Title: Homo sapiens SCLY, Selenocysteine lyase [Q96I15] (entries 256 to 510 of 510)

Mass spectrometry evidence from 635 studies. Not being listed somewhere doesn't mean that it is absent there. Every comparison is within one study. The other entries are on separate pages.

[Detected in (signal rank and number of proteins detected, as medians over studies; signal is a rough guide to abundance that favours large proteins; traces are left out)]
  MIA PaCa-2 cells — rank 3400 of 6500 (6 studies, 2300 to 4200)
  low-grade serous ovarian carcinoma cell lines — rank 3200 of 5500 (1 study)
  T-ALL cells — rank 3700 of 7500 (1 study)
  Kasumi-1 cells — rank 3000 of 5000 (2 studies, 2300 to 3700)
  iPSC-derived neurons — rank 3600 of 6900 (5 studies, 2500 to 3700)
  MOLM-13 cells — rank 3300 of 5800 (3 studies, 1400 to 3300)
  Huh7 xenograft tumor (Homo sapiens with Mus musculus) — rank 2800 of 4400 (1 study)
  MM.1S cells — rank 3400 of 6400 (6 studies, 2600 to 4900)
  BT-474 cells — rank 3700 of 7300 (2 studies, 2600 to 4800)
  cerebral organoids — rank 3500 of 6500 (6 studies, 1100 to 4500)
  enteroids — rank 3400 of 6300 (1 study)
  luminal progenitor cells — rank 3300 of 5800 (1 study)
  colorectal tumor — rank 4300 of 10000 (1 study)
  EOL-1 cells — rank 3300 of 5900 (1 study)
  K029A cells — rank 3500 of 6600 (1 study)
  A375 cells — rank 3400 of 6100 (8 studies, middle half 2800 to 4000)
  A549 cells (Homo sapiens with Influenza B virus) — rank 3200 of 5300 (1 study)
  iPSC-derived macrophages — rank 3700 of 7200 (2 studies, 3000 to 4400)
  synovial membrane — rank 3700 of 7000 (1 study)
  neural stem cells — rank 4000 of 8400 (2 studies, 3500 to 4600)
  LNCaP AI cells — rank 3600 of 6700 (1 study)
  SK-MEL-2 cells — rank 3600 of 6600 (1 study)
  peripheral blood AML blasts — rank 3300 of 5500 (1 study)
  TT cells — rank 4000 of 8100 (1 study)
  A549 cells (Homo sapiens with Influenza A virus) — rank 4100 of 8600 (3 studies, 2600 to 4900)
  Panc 10.05 cells — rank 3300 of 5500 (1 study)
  iPSC-derived cardiomyocyte differentiation culture — rank 2900 of 4400 (1 study)
  midbrain organoids — rank 3500 of 6300 (1 study)
  Flp-In T-REx 293 cells — rank 4100 of 8300 (1 study)
  HFFF-TERT fibroblasts (Homo sapiens with Human betaherpesvirus 5) — rank 4000 of 7800 (1 study)
  HEK293 Flp-In cells — rank 4100 of 8400 (1 study)
  transplanted colon organoids — rank 3700 of 6700 (1 study)
  cultured breast cell line — rank 3800 of 6900 (1 study)
  kidney tubular epithelial cells — rank 4300 of 9200 (1 study)
  SUM159PT cells — rank 3600 of 6400 (3 studies, 3400 to 4200)
  RS4;11 cells — rank 3400 of 5800 (1 study)
  KM12 cells — rank 3400 of 5500 (2 studies, 2800 to 3900)
  A549-hACE2 cells (Homo sapiens with Severe acute respiratory syndrome coronavirus 2) — rank 3700 of 6700 (1 study)
  T cells — rank 3200 of 4900 (2 studies, 2700 to 3800)
  colon cancer cells — rank 3600 of 6100 (1 study)
  HEK293T cells (Homo sapiens with Severe acute respiratory syndrome coronavirus 2) — rank 3300 of 5200 (1 study)
  A549-hACE2 cells — rank 3800 of 6700 (1 study)
  SNU-387 cells — rank 3700 of 6300 (2 studies, 3300 to 4100)
  OV81.2 cells — rank 3900 of 7200 (1 study)
  medulloblastoma tumor — rank 4200 of 8300 (1 study)
  heart left ventricle — rank 3800 of 6800 (2 studies, 3600 to 4000)
  ML-2 cells — rank 3500 of 5800 (1 study)
  ovarian clear cell carcinoma cells — rank 3700 of 6100 (1 study)
  GP2d cells — rank 3700 of 6200 (1 study)
  tumor — rank 3700 of 6200 (1 study)
  iPSC-derived cardiomyocytes — rank 3700 of 6400 (4 studies, 2900 to 4700)
  myotubes — rank 3300 of 4800 (1 study)
  iPSC-derived midbrain progenitor cells — rank 3800 of 6700 (1 study)
  U2OS cells — rank 4000 of 7000 (6 studies, 3400 to 4500)
  SD-1 cells — rank 3600 of 5700 (1 study)
  Caco-2 cells (Homo sapiens with Severe acute respiratory syndrome coronavirus 2) — rank 3400 of 5200 (1 study)
  myocardium — rank 3700 of 6000 (1 study)
  interventricular septum — rank 3500 of 5400 (1 study)
  CA1 region of hippocampus — rank 3500 of 5300 (1 study)
  THP-1 cells (Homo sapiens with Semliki Forest virus) — rank 3300 of 4900 (1 study)
  HFFF-TERT fibroblasts (Homo sapiens with human cytomegalovirus) — rank 4100 of 7300 (1 study)
  LGG275 astrocytoma cells — rank 3500 of 5300 (1 study)
  telencephalic organoids — rank 3700 of 5900 (1 study)
  HUVEC-CS cells — rank 3700 of 5900 (1 study)
  vertebra — rank 3700 of 5700 (1 study)
  blood neutrophils — rank 3400 of 5000 (1 study)
  HPAC cells — rank 3800 of 6100 (1 study)
  blastocyst — rank 3700 of 5800 (1 study)
  brain organoids (Homo sapiens with Oropouche virus) — rank 3500 of 5200 (1 study)
  NCI-H292 cells — rank 3800 of 6000 (1 study)
  skin — rank 3500 of 5200 (1 study)
  breast — rank 4000 of 6600 (2 studies, 3200 to 4800)
  U-87 MG cells — rank 4400 of 7900 (2 studies, 3900 to 4800)
  SCaBER cells — rank 3600 of 5400 (1 study)
  A549 cells (Homo sapiens with Human adenovirus C serotype 5) — rank 3700 of 5600 (1 study)
  fibroblasts (Homo sapiens with Human betaherpesvirus 5) — rank 4100 of 6900 (1 study)
  umbilical vein endothelial cells — rank 3900 of 6200 (2 studies, 3800 to 4000)
  NCI-H2030 cells — rank 3900 of 6200 (1 study)
  mesenchymal stem cells — rank 4100 of 6900 (2 studies, 3700 to 4600)
  osteoblasts — rank 4200 of 7100 (1 study)
  pericytes (Homo sapiens with Human immunodeficiency virus 1 with Severe acute respiratory syndrome coronavirus 2) — rank 4000 of 6500 (1 study)
  lymphoma cell lines — rank 4800 of 9100 (1 study)
  intestinal organoid monolayers (Homo sapiens with microbial community) — rank 4000 of 6300 (1 study)
  MAST109 cells — rank 4700 of 8700 (1 study)
  pericytes (Homo sapiens with Severe acute respiratory syndrome coronavirus 2) — rank 4100 of 6500 (1 study)
  astrocytes (Homo sapiens with Human immunodeficiency virus 1 with Severe acute respiratory syndrome coronavirus 2) — rank 3800 of 5600 (1 study)
  HFFF2 cells (Homo sapiens with Human betaherpesvirus 5) — rank 4200 of 6800 (1 study)
  LS1034 cells — rank 4500 of 7900 (1 study)
  Flp-In 293 cells — rank 4400 of 7700 (1 study)
  liver sinusoidal endothelial cells — rank 4200 of 6800 (1 study)
  MCF-7 cells — rank 4500 of 7800 (9 studies, middle half 4300 to 5100)
  LPS141 cells — rank 4100 of 6600 (1 study)
  foreskin fibroblasts — rank 4800 of 9000 (1 study)
  SK-MEL-147 cells — rank 4500 of 8000 (1 study)
  pluripotent stem cells — rank 3800 of 5600 (1 study)
  GAMG cells — rank 4300 of 7000 (2 studies)
  OVCAR-8 cells — rank 4000 of 6000 (1 study)
  intestinal epithelial cell monolayers — rank 3800 of 5500 (1 study)
  iPSC-derived neural cells — rank 4700 of 8300 (1 study)
  astrocytes (Homo sapiens with Severe acute respiratory syndrome coronavirus 2) — rank 3900 of 5600 (1 study)
  Mast97 cells — rank 4800 of 8700 (1 study)
  pericytes — rank 4200 of 6500 (1 study)
  DU145 cells — rank 4000 of 6000 (1 study)
  cultured cancer cells — rank 4800 of 8300 (1 study)
  synovial fibroblasts — rank 4000 of 6000 (1 study)
  hippocampal graft (Homo sapiens with Mus musculus) — rank 4600 of 7600 (1 study)
  UT-7 cells — rank 4000 of 5900 (1 study)
  ME-1 cells — rank 4000 of 5800 (1 study)
  iPSC-derived astrocytes (Homo sapiens with JC polyomavirus) — rank 4600 of 7600 (1 study)
  hTERT RPE-1 cells — rank 4700 of 7800 (2 studies, 3600 to 5800)
  EBC-1 cells — rank 4500 of 7100 (1 study)
  DAOY cells — rank 4400 of 7000 (1 study)
  NCI-H1975 cells — rank 4700 of 7900 (1 study)
  placenta barrier model — rank 4500 of 7200 (1 study)
  fibroblasts — rank 4400 of 6800 (1 study)
  MFM223 and MDA-MB-231 cells — rank 4400 of 6900 (1 study)
  cholangiocytes — rank 4600 of 7500 (1 study)
  bone marrow mesenchymal stem cells — rank 4500 of 7100 (1 study)
  U251 cells — rank 4400 of 6600 (2 studies, 3500 to 5200)
  A-498 cells — rank 4600 of 7400 (1 study)
  CD8+ CAR-T cells — rank 4300 of 6400 (1 study)
  PC-3 cells — rank 4700 of 7600 (3 studies, 2100 to 5700)
  KCNR cells — rank 5000 of 8700 (1 study)
  KBM-7 cells — rank 4700 of 7500 (1 study)
  BT-549 cells — rank 4500 of 7000 (3 studies, 2300 to 4600)
  fibroblasts (Homo sapiens with human cytomegalovirus) — rank 4400 of 6600 (1 study)
  embryoid bodies — rank 4600 of 7200 (1 study)
  LX-2 cells — rank 4700 of 7300 (2 studies, 4400 to 5000)
  NCI-H1568 cells — rank 4700 of 7200 (1 study)
  renal proximal tubular epithelial cells — rank 4800 of 7500 (1 study)
  OCI-Ly1 cells — rank 5000 of 7900 (1 study)
  MelJuSo cells — rank 4600 of 6700 (1 study)
  renal proximal tubular epithelial cells (Homo sapiens with BK polyomavirus) — rank 4900 of 7500 (1 study)
  WM239A cells — rank 4800 of 7100 (1 study)
  293T cells — rank 5000 of 7600 (1 study)
  293T cells (Homo sapiens with Severe acute respiratory syndrome coronavirus 2) — rank 5100 of 7600 (1 study)
  skin organoid epidermis — rank 4900 of 7100 (1 study)
  gastric cancer cell lines — rank 5000 of 7500 (1 study)
  Huh7 cells (Homo sapiens with Severe acute respiratory syndrome coronavirus 2) — rank 5200 of 7600 (1 study)
  H441 cells — rank 5200 of 7700 (2 studies, 5100 to 5400)
  SEM cells — rank 5400 of 8100 (1 study)
  PANC-1 cells — rank 5300 of 7800 (1 study)
  BLM cells — rank 5400 of 7700 (1 study)
  NCI-H660 cells — rank 5900 of 9500 (1 study)
  SNU-C5 cells (Homo sapiens with Escherichia coli) — rank 5900 of 9100 (1 study)
  SNU-C5 cells — rank 5500 of 8000 (1 study)

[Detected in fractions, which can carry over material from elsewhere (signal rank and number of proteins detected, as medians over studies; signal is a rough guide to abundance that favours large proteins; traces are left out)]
  retina, extracellular vesicles — rank 360 of 1300 (1 study)
  retina, lysis buffer extract — rank 720 of 4400 (1 study)
  PC-3 cells, extracellular vesicles — rank 790 of 3600 (1 study)
  liver, low-speed pellet — rank 820 of 3600 (1 study)

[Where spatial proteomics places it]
  cytosol — U2OS cells, Flp-In 293 cells, HEK293 cells, SGBS adipocytes, SGBS preadipocytes, A549 cells

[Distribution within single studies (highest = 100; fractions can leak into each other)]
  haematopoietic and lymphoid cancer cell lines 100, autonomic ganglia cancer cell lines 84, large intestine cancer cell lines 79, liver cancer cell lines 65, down to biliary tract cancer cell lines 25
  hepatocytes 100, liver sinusoidal endothelial cells 6, hepatic stellate cells 3, Kupffer cells 2
  SKM-1 cells 100, MV4-11 cells 96, HEL92.1.7 cells 86, MM1 cells 86, down to SET-2 cells 24
  G-361 cells 100, SH-4 cells 49, A375 cells 37, SK-MEL-3 cells 23, down to SK-MEL-1 cells 15
  HPB-ALL cells 100, Kasumi-10 cells 98, TALL-104 cells 93, CCRF-SB cells 82, down to Jurkat cells 43
  COR-L24 cells 100, SU.86.86 cells 42, KYSE-270 cells 38, TT cells 26
  SK-N-AS cells 100, HEK293T cells 65, Jurkat cells 40, CAL-33 cells 33
  HepG2 cells 100, Hep3B cells 68, HuH-1 cells 42, Huh7 cells 42, down to HLE cells 20
  Jurkat cells 100, NCI-H2030 cells 52, SK-MEL-2 cells 48, K562 cells 45, down to A431 cells 24
  MIA PaCa-2 cells 100, AsPC-1 cells 65, Panc 10.05 cells 51, HPAC cells 41, down to SW1990 cells 17
  fractions of neural stem cells: cytosol 100, whole 83, nucleus 46
  MOLM-16 cells 100, K562 cells 54, NOMO-1 cells 43

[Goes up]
  ITM2B knockdown vs control — migrasomes purified from human 786-O renal carcinoma cells — 1.9x (n=3)
  dBET6-resistant vs parental — human A1847 ovarian cancer cells — 2.5x (n=4)
  thalidomide-degrader-resistant vs parental — human A1847 ovarian cancer cells — 2.2x (n=4)
  COVID-19 patients vs healthy controls — high-abundance-protein-depleted serum from adult humans — 1.3x (n=7)
  SARS-CoV-2 infection (24 h) vs mock — human Calu-3 cells — 1.5x (n=3)
  90 days of differentiation vs undifferentiated stem cells — human neocortex-derived neuroepithelial stem cell cultures — 3x (n=3)
  Barrett's esophagus vs normal esophagus — esophageal biopsies from humans — 1.9x (n=5)
  CSC-enriched spheroids in serum-free 3D culture vs adherent parental cells in serum-containing medium — human HCT116 colorectal cancer cells — 4.7x (n=3)
  doxycycline-induced SPG7 E409Q vs uninduced (DMSO) — human HEK cells with inducible His-tagged SPG7 — 1.5x (n=5)
  chronic heat stress 39 °C for 4 days vs 37 °C, Hsp90α knockout — human HEK293T cells — 1.6x (n=3)
  chronic heat stress 39 °C for 4 days vs 37 °C, Hsp90β knockout — human HEK293T cells — 1.9x (n=3)
  HNF4A DNA-binding domain deletion vs wild type, at day 9 — hepatic progenitor cells (day 9 of differentiation) derived from human embryonic stem cells — 2x (n=4)
  HNF4A DNA-binding domain deletion vs wild type, at day 16 — immature hepatocytes (day 16 of differentiation) derived from human embryonic stem cells — 1.7x (n=4)
  sodium butyrate (0.5 mM, 5 days) vs undifferentiated — human HL-60 clone 15 cells — 2x (n=4)
  day 7 vs day 0 of differentiation — human imBMEP-A immortalized bone marrow erythroid progenitor cells — 1.6x (n=8)
  iPSC 201B7 vs parental dermal fibroblasts — human induced pluripotent stem cells 201B7 vs human dermal fibroblasts HDF1388 in culture — 2.4x (n=3)
  passage 0 vs day 17 of differentiation — human induced pluripotent stem cells differentiated into keratinocytes in culture — 1.7x (n=5)
  differentiation day 1 (24 h) vs proliferating myoblasts (day -1) — immortalized human KM155C25 skeletal muscle satellite cells — 1.3x (n=3)
  differentiation day 2 (48 h) vs proliferating myoblasts (day -1) — immortalized human KM155C25 skeletal muscle satellite cells — 1.4x (n=3)
  differentiation day 3 (72 h) vs proliferating myoblasts (day -1) — immortalized human KM155C25 skeletal muscle satellite cells — 1.6x (n=3)
  differentiation day 4 (96 h) vs proliferating myoblasts (day -1) — immortalized human KM155C25 skeletal muscle satellite cells — 1.6x (n=3)
  LNCaP prostate cancer cells vs benign RWPE-1 cells, both in MEM — human LNCaP prostate cancer cells vs human RWPE-1 benign prostate epithelial cells — 2.1x (n=3)
  SETDB1 knockdown vs control siRNA, both with TGFb1 — conditioned medium of immortalized Duchenne muscular dystrophy human myotubes — quantified only in siSETDB1 + TGFb (n=3)
  500 nM brequinar (7 days) vs DMSO — human PaTu-8902 pancreatic cancer cells — 1.5x (n=3)
  5 uM brequinar (7 days) vs DMSO — human PaTu-8902 pancreatic cancer cells — 2.9x (n=3)
  castration-resistant VCaP-CR vs hormone-naive VCaP tumours — orthotopic tumours from human VCaP prostate cancer cells grown in the prostate of male nude mice — 2.3x (n=3)
  STAU1 knockdown vs control — human RD embryonal rhabdomyosarcoma cells — 2.1x (n=3)
  differentiated vs undifferentiated, wild type — human SH-SY5Y neuroblastoma cells — 2.1x (n=3)
  differentiation for 10 days vs undifferentiated, wild type — human SH-SY5Y neuroblastoma cells — 1.6x (n=3)
  MZ1-resistant vs parental — human SUM159 breast cancer cells — 1.7x (n=4)
  etoposide-resistant WERI-ETOR vs parental WERI-RB1 — human WERI-RB1 retinoblastoma cells — 1.6x (n=5)

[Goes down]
  TGS1 knockdown vs control shRNA — human acute myeloid leukaemia cells — 1.5x (n=3)
  EBV infection (2 days) vs uninfected — primary B cells isolated from human peripheral blood and cultured — 1.7x (n=3)
  EBV infection (4 days) vs uninfected — primary B cells isolated from human peripheral blood and cultured — 2.3x (n=3)
  EBV infection (7 days) vs uninfected — primary B cells isolated from human peripheral blood and cultured — 2.4x (n=3)
  EBV infection (14 days) vs uninfected — primary B cells isolated from human peripheral blood and cultured — 2.4x (n=3)
  EBV infection (28 days) vs uninfected — primary B cells isolated from human peripheral blood and cultured — 2.2x (n=3)
  cortical organoids (BrainPhys medium) vs undifferentiated iPSCs — 10-week cortical organoids differentiated from human induced pluripotent stem cells vs human induced pluripotent stem cells (UCLiOO017-A-1 line) — 5.4x (n=3)
  neoplastic parenchyma vs histologically healthy acinar parenchyma — microdissected parenchymal regions of pancreas from pancreatic ductal adenocarcinoma patients — 5.7x (n=9)
  indisulam (24 h) vs DMSO — human HCT116 cells — 1.7x (n=6)
  ATG12 knockout vs wild type — day-12 induced neurons derived from human H9 embryonic stem cells — 1.4x (n=3)
  day 40 neurons vs undifferentiated iPSCs — human iPSC-derived NGN2-induced glial-free excitatory neurons (igNeurons) differentiated from iPSCs — 1.7x (n=3)
  day 60 vs day 5 of maturation, wild type — human iPSC-derived cardiomyocytes — 4.2x (n=3)
  day 60 vs day 5 of maturation, cTnC D65A mutant — human iPSC-derived cardiomyocytes — 1.8x (n=3)
  day 17 of differentiation vs day 0 — human induced pluripotent stem cells differentiated into keratinocytes in culture — 1.8x (n=5)
  day 7 of neuronal differentiation vs undifferentiated iPSCs — human KOLF2.1J iPSCs differentiated into neurons in culture — 1.8x (n=5)
  day 10 of neuronal differentiation vs undifferentiated iPSCs — human KOLF2.1J iPSCs differentiated into neurons in culture — 1.5x (n=5)
  day 14 of neuronal differentiation vs undifferentiated iPSCs — human KOLF2.1J iPSCs differentiated into neurons in culture — 1.6x (n=5)
  day 21 of neuronal differentiation vs undifferentiated iPSCs — human KOLF2.1J iPSCs differentiated into neurons in culture — 2.3x (n=5)
  day 28 of neuronal differentiation vs undifferentiated iPSCs — human KOLF2.1J iPSCs differentiated into neurons in culture — 2.5x (n=5)
  day 7 of differentiation vs day 0 iPSCs — human Ff-I01 iPSCs differentiated into hepatocyte-like cells in 2D culture — 2.3x (n=3)
  day 9 of differentiation vs day 0 iPSCs — human Ff-I01 iPSCs differentiated into hepatocyte-like cells in 2D culture — 2.4x (n=3)
  day 11 of differentiation vs day 0 iPSCs — human Ff-I01 iPSCs differentiated into hepatocyte-like cells in 2D culture — 2.4x (n=3)
  day 13 of differentiation vs day 0 iPSCs — human Ff-I01 iPSCs differentiated into hepatocyte-like cells in 2D culture — 2.4x (n=3); this study has 2 more such comparisons
  activation for 18 h vs unstimulated — human Jurkat T cells — 1.5x (n=3)
  CDS2 knockout vs control sgRNA — human K562 leukemia cells — 1.7x (n=4)
  chromophobe renal cell carcinoma tumour vs adjacent healthy kidney tissue — adjacent non-tumour kidney tissue from patients with chromophobe renal cell carcinoma — quantified only in healthy kidney (n=10)
  hepatocellular carcinoma tumor vs adjacent non-tumor tissue — liver tissue from patients with hepatocellular carcinoma — 2.3x (n=124)
  lymphocyte-rich hepatocellular carcinoma vs adjacent normal tissue — formalin-fixed paraffin-embedded liver tissue from patients with hepatocellular carcinoma — 1.9x (n=13)
  hepatocellular carcinoma tumor vs adjacent non-tumorous liver — immune cell-depleted cell pellets (tumor, hepatocyte and stromal cells) from liver tissue of patients with hepatocellular carcinoma — 2.8x (n=29)
  severe alcohol-related hepatitis vs healthy liver — RIPA-soluble protein fraction of human liver tissue — 1.6x (n=11)
  alcohol-related cirrhosis vs healthy liver — RIPA-soluble protein fraction of human liver tissue — 1.7x (n=11)
  day 15 of differentiation vs day 0, wild type — human LUHMES cells differentiated towards neurons in culture — 2.5x (n=3)
  classical Hodgkin lymphoma cells vs small lymphocytic lymphoma cells — laser-microdissected cells from FFPE lymph node tissue of a patient with composite lymphoma — 4.3x (n=4, technical repeats)
  CAF-induced MDSC vs immature dendritic cells — monocyte-derived myeloid cells from healthy human blood donors — 2x (n=3)
  day 21 neural stem cells vs day 0 iPSCs — 3D neural stem cell spheroids derived from human SBAD2 iPSCs by neural induction vs human SBAD2 induced pluripotent stem cells — 2x (n=5)
  day 120 vs day 40 in hSYN1::dTomato+ neurons — hSYN1::dTomato-positive cells FACS-sorted from telencephalic organoids grown from human H9 dual reporter stem cells — 1.4x (n=3)
  pancreatoblastoma vs normal — formalin-fixed paraffin-embedded pancreas tissue from people — 2.2x (n=9)
  pancreatic ductal adenocarcinoma vs normal — formalin-fixed paraffin-embedded pancreas tissue from people — 6.2x (n=9)
  JNJ-64619178 plus indisulam (96 h) vs DMSO — human PSN1 pancreatic cancer cells — 2.5x (n=8)
  doxycycline-induced EWSR1-FLI1 knockdown vs untreated — human RD-ES Ewing sarcoma cells with doxycycline-inducible EWSR1-FLI1 shRNA — 1.7x (n=3)
  day 18 vs day 0 of neuronal induction, 3D culture — human ReNcell neural stem cells differentiated into neurons — 1.7x (n=2)
  48 h after enzymatic dissociation vs undissociated monolayer — human induced pluripotent stem cell-derived retinal pigment epithelium monolayers — 1.3x (n=3)
  FT671 vs DMSO, undifferentiated — human SH-SY5Y neuroblastoma cells — 1.6x (n=3)
  Semliki Forest virus infection vs mock — human THP-1 cells — 1.8x (n=4)
  MS chronic inactive lesion vs control white matter — laser-microdissected formalin-fixed post-mortem human brain tissue — quantified only in control white matter (n=3)

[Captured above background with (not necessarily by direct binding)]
  miniTurbo-NEDD4-1 proximity labeling vs miniTurbo alone — streptavidin pull-downs of biotinylated proteins from human T-REx Flp-In HEK293 cells expressing Flag-miniTurbo — 7.4x (n=2)
  3D spheres enriched for cancer stem cells vs adherent 2D culture — primary high-grade serous ovarian cancer cells derived from patient ascites and cultured ex vivo — 1.9x (n=10)

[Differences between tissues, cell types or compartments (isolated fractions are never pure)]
  primary adipocytes vs stromal vascular fraction — Homo sapiens — 3.6x higher (n=7)
  nucleus vs cytosol, resting cells — Homo sapiens CD4+ T cells — 5.2x lower (n=3)
  membrane/organelle fraction vs cytosol, resting cells — Homo sapiens CD4+ T cells — 2.6x lower (n=3)
  isolated cerebral vessels vs bulk cortical tissue — cortical brain tissue of healthy adult humans — 3.3x lower (n=4)
  hepatic stellate cells vs hepatocytes — Homo sapiens — 26x lower (n=3)
  HepG2 cells vs PH5CH hepatocytes — Homo sapiens — 3x higher (n=3)
  liver sinusoidal endothelial cells vs hepatocytes — Homo sapiens — 16x lower (n=3)
  nucleus vs cytosol — human neural stem cells — 2.2x lower (n=4)
  ductal organoids vs exocrine tissue — Homo sapiens — 7.7x lower (n=2)
  islets vs exocrine tissue, non-pregnant — Homo sapiens — 2.7x lower (n=6)

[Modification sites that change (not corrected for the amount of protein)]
  S129 phosphorylation (Q96I15): 30 min anti-IgM stimulation vs unstimulated, both with DMSO solvent — human BL-2 Burkitt lymphoma cells — 1.4x lower (n=2)
  S129 phosphorylation (Q96I15): MRTX1257 (24 h) vs DMSO — human NCI-H358 lung cancer cells — 1.3x lower (n=4)
  S129 phosphorylation (Q96I15): cisplatin for 24 h vs untreated, V5-CT45 cells — human OVCAR5 ovarian cancer cells — quantified only in CT45 cisplatin 24h (n=4)